== Metaxin (Mtx3), Rattus norvegicus ==

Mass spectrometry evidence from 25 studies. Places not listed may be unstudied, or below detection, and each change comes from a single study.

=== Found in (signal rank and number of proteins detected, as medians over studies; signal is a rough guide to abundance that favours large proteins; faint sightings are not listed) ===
* spinal cord — no. 1600 of 6700 (2 studies, 850 to 2400)
* brain — no. 1800 of 6100 (2 studies, 1600 to 2100)
* cerebellar white matter — no. 1800 of 4900 (1 study)
* kidney tubules — no. 2000 of 5900 (1 study)
* cerebellum molecular layer — no. 2000 of 5100 (1 study)
* medial amygdala — no. 2000 of 4500 (1 study)
* hippocampus — no. 2100 of 4800 (7 studies, 1800 to 3100)
* kidney — no. 2600 of 6500 (2 studies, 2400 to 2800)
* INS-1E cells — no. 3400 of 10000 (1 study)
* neocortex — no. 2000 of 3300 (1 study)
* nucleus accumbens — no. 2900 of 5900 (2 studies, 2000 to 3800)
* frontal cortex — no. 2900 of 5800 (2 studies, 2800 to 3000)
* left ventricle — no. 2800 of 5400 (1 study)
* right ventricle — no. 3000 of 5300 (1 study)
* left atrium — no. 3100 of 5600 (1 study)
* glomerulus — no. 3300 of 6200 (1 study)
* medial prefrontal cortex — no. 2900 of 4500 (1 study)
* right atrium — no. 3300 of 5700 (1 study)
* heart — no. 3700 of 6700 (1 study)
* neurointermediate lobe of pituitary — no. 4000 of 7000 (1 study)
* bone marrow mesenchymal stromal cells — no. 5100 of 7300 (1 study)

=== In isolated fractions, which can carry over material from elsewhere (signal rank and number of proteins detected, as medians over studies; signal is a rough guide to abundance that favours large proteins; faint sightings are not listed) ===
* INS-1E cells, nucleus — no. 930 of 9300 (1 study)

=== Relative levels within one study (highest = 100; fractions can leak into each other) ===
* fractions of INS-1E cells: nucleus 100, whole 12, membranes 9, cytoplasm 4

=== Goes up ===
* membrane-enriched fraction of rat L6 myoblast cell line differentiated into myotubes; 3 days of differentiation vs undifferentiated myoblasts: 1.7× (n=3)
* membrane-enriched fraction of rat L6 myoblast cell line differentiated into myotubes; 7-day myotubes vs undifferentiated myoblasts: 2× (n=3)

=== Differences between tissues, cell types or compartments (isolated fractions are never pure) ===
* Rattus norvegicus INS-1E cells; cytoplasm vs total lysate: 3.5× lower (n=3)
* Rattus norvegicus INS-1E cells; nucleus vs total lysate: 8× higher (n=3)
* Rattus norvegicus; tubules vs glomeruli, after ex vivo perifusion: 3.1× higher (n=3)
* Rattus norvegicus; lung vs kidney: 3.2× lower (n=4)

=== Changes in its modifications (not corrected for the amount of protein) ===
* S310 phosphorylation (D3ZNK1): differentiated rat L6 myotubes; hyperosmotic stress vs untreated: 2.9× higher (n=3)